# Plasmodium falciparum PF3D7_1204300 – Eukaryotic translation initiation factor 5A

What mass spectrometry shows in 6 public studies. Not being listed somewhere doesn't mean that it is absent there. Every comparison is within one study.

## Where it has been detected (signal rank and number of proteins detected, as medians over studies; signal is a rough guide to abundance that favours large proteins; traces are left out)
  cultured cells — rank 240 of 3800 (2 studies, 230 to 250)
  cultured cells (Plasmodium falciparum with Homo sapiens) — rank 220 of 2500 (1 study)
  gametocytes — rank 340 of 4300 (1 study)
  stage V gametocytes — rank 430 of 2300 (1 study)

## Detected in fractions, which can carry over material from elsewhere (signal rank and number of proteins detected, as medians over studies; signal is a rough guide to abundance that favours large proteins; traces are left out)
  gametocytes, 25-35% sucrose fraction — rank 150 of 1600 (1 study)
  gametocytes, 45-60% sucrose fraction — rank 270 of 1700 (1 study)
  gametocytes, 35-45% sucrose fraction — rank 280 of 1700 (1 study)

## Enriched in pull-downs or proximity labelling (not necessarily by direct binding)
  PfAP2-P-3HA pull-down vs control pull-down — anti-HA immunoprecipitates from Plasmodium falciparum DiCre clone II3 parasites in human erythrocytes at 16 h post-invasion — 3.5x (n=3)